Title: Tc00.1047053508533.40 Ecotin-like protein 2 in Trypanosoma cruzi

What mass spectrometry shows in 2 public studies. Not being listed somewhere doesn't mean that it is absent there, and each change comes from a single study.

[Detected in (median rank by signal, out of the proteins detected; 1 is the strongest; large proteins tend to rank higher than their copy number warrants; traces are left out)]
cultured cells (Trypanosoma cruzi with Rattus norvegicus): #240 of 3100 (1 study)
cultured cells: #1200 of 3200 (1 study)
epimastigotes: #4700 of 7500 (1 study)

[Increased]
Trypanosoma cruzi Sylvio X10 metacyclic trypomastigotes purified from culture vs Trypanosoma cruzi Sylvio X10 epimastigotes from axenic culture; metacyclic trypomastigotes vs epimastigotes: 2.8× (n=4)
Trypanosoma cruzi Sylvio X10 amastigotes purified from infected H9-C2 cardiomyocyte cultures vs Trypanosoma cruzi Sylvio X10 epimastigotes from axenic culture; amastigotes vs epimastigotes: 5.1× (n=4)
Trypanosoma cruzi Sylvio X10 cell culture-derived trypomastigotes from infected H9-C2 cardiomyocyte cultures vs Trypanosoma cruzi Sylvio X10 epimastigotes from axenic culture; cell-derived trypomastigotes vs epimastigotes: 1.8× (n=4)